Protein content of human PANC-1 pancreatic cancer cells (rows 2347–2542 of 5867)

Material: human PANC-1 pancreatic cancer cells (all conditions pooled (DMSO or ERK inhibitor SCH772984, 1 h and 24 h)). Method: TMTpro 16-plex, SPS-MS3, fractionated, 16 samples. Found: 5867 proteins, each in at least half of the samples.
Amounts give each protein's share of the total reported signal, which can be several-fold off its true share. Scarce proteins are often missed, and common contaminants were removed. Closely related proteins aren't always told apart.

Gene	Accession	Amount (ppm)
RARS2	Q5T160	58
AAMP	Q13685	58
NADK2	Q4G0N4	58
EARS2	Q5JPH6	58
RACGAP1	Q9H0H5	58
QPRT	Q15274	58
WDR5	P61964	58
HAUS6	Q7Z4H7	58
SRA1	Q9HD15	58
TBC1D23	Q9NUY8	58
ADAM9	Q13443	58
INTS7	Q9NVH2	58
PABPN1	Q86U42	58
CDH3	P22223	58
KIF15	Q9NS87	58
PPIE	Q9UNP9	57
CRYBG3	Q68DQ2	57
WIPI2	Q9Y4P8	57
MTHFS	P49914	57
STAU2	Q9NUL3	57
TXNL4A	P83876	57
ME1	P48163	57
PCYOX1	Q9UHG3	57
COX20	Q5RI15	57
ALG1	Q9BT22	57
DNAJA3	Q96EY1	57
CRNKL1	Q9BZJ0	57
TECR	Q9NZ01	57
APOOL	Q6UXV4	57
ATAD1	Q8NBU5	57
JAK1	P23458	57
CSTF2T	Q9H0L4	57
HDHD5	Q9BXW7	57
SEC24B	O95487	57
TTC4	O95801	57
VCPIP1	Q96JH7	57
CCN2	P29279	57
BCAR1	P56945	57
CRLF3	Q8IUI8	57
CCDC50	Q8IVM0	57
NAGK	Q9UJ70	57
MAP3K20	Q9NYL2	57
PIK3R4	Q99570	57
LARP4B	Q92615	57
CLPP	Q16740	57
PSMG1	O95456	57
MRPS15	P82914	57
SNAP29	O95721	56
COA6	Q5JTJ3	56
RBMS2	Q15434	56
FAM114A1	Q8IWE2	56
SGPL1	O95470	56
SNX3	O60493	56
PC	P11498	56
NUDCD2	Q8WVJ2	56
PDCL3	Q9H2J4	56
PRPS1	P60891	56
NELFB	Q8WX92	56
AAR2	Q9Y312	56
SH3GLB2	Q9NR46	56
PPIG	Q13427	56
PHC2	Q8IXK0	56
MAP2K1	Q02750	56
USP4	Q13107	56
DNAJB12	Q9NXW2	56
NDC80	O14777	56
CDK12	Q9NYV4	56
MAP3K4	Q9Y6R4	56
AKAP8	O43823	56
NOM1	Q5C9Z4	56
DAG1	Q14118	56
LANCL1	O43813	56
ZNRD2	O60232	56
CDCP1	Q9H5V8	55
VPS4A	Q9UN37	55
RGS10	O43665	55
GNPAT	O15228	55
RCOR1	Q9UKL0	55
DNTTIP1	Q9H147	55
TRAFD1	O14545	55
ORC4	O43929	55
GTF2B	Q00403	55
MTR	Q99707	55
OCIAD2	Q56VL3	55
IFT27	Q9BW83	55
EP400	Q96L91	55
RPS14	P62263	55
WDR4	P57081	55
FAM91A1	Q658Y4	55
POLD3	Q15054	55
GTF2H2C/GTF2H2	Q6P1K8	55
VPS41	P49754	55
ATE1	O95260	55
PDCD10	Q9BUL8	55
ARMC8	Q8IUR7	55
CDC40	O60508	54
PREB	Q9HCU5	54
SLC4A2	P04920	54
SLC35F2	Q8IXU6	54
NLE1	Q9NVX2	54
CMTR1	Q8N1G2	54
DCTD	P32321	54
NBAS	A2RRP1	54
SPG21	Q9NZD8	54
SAP18	O00422	54
EXOC1	Q9NV70	54
QSOX2	Q6ZRP7	54
RALA	P11233	54
PML	P29590	54
SSR4	P51571	54
STK24	Q9Y6E0	54
DCAF8	Q5TAQ9	54
TRNT1	Q96Q11	54
CALCOCO2	Q13137	54
ABI1	Q8IZP0	54
AKT1S1	Q96B36	54
NEDD4	P46934	54
EXOSC9	Q06265	54
HMGCL	P35914	54
CHCHD6	Q9BRQ6	54
ZC3H4	Q9UPT8	54
EXOSC2	Q13868	53
COA4	Q9NYJ1	53
PCCB	P05166	53
DUSP3	P51452	53
GLYR1	Q49A26	53
RELA	Q04206	53
ACP2	P11117	53
DHCR24	Q15392	53
ZNF622	Q969S3	53
SEPTIN10	Q9P0V9	53
MRPL13	Q9BYD1	53
CBS	P35520	53
GOLPH3	Q9H4A6	53
ARF5	P84085	53
RPA2	P15927	53
QTRT1	Q9BXR0	53
HMCES	Q96FZ2	53
MPST	P25325	53
MINPP1	Q9UNW1	53
ENO2	P09104	53
PLK1	P53350	53
AK3	Q9UIJ7	53
NADSYN1	Q6IA69	53
CHMP5	Q9NZZ3	53
NMI	Q13287	53
SDF2	Q99470	53
BACC1	Q8IXM2	53
RRP15	Q9Y3B9	53
MKLN1	Q9UL63	53
TUT4	Q5TAX3	52
ECSIT	Q9BQ95	52
PAWR	Q96IZ0	52
GPX8	Q8TED1	52
WDR77	Q9BQA1	52
RTF2	Q9BY42	52
ATP6V1H	Q9UI12	52
PRIM1	P49642	52
TSC22D4	Q9Y3Q8	52
GIPC1	O14908	52
FAM83H	Q6ZRV2	52
DNAJC17	Q9NVM6	52
PYCR3	Q53H96	52
SRPK2	P78362	52
RRP1B	Q14684	52
DCTPP1	Q9H773	52
PALS2	Q9NZW5	52
GTF3C6	Q969F1	52
NUDT3	O95989	52
RAI1	Q7Z5J4	52
PPFIA1	Q13136	52
DICER1	Q9UPY3	52
RNF114	Q9Y508	52
TBC1D5	Q92609	52
CHD1L	Q86WJ1	52
CD46	P15529	52
RRP1	P56182	52
ASH2L	Q9UBL3	52
PAK1	Q13153	52
WDR33	Q9C0J8	51
NUB1	Q9Y5A7	51
SHMT1	P34896	51
GALK1	P51570	51
DIMT1	Q9UNQ2	51
SYNPO	Q8N3V7	51
TOE1	Q96GM8	51
LDLR	P01130	51
TMEM245	Q9H330	51
PPP2R5E	Q16537	51
WBP2	Q969T9	51
VWA8	A3KMH1	51
ARPC5L	Q9BPX5	51
TXNDC9	O14530	51
KDM5C	P41229	51
CLSPN	Q9HAW4	51
UBLCP1	Q8WVY7	51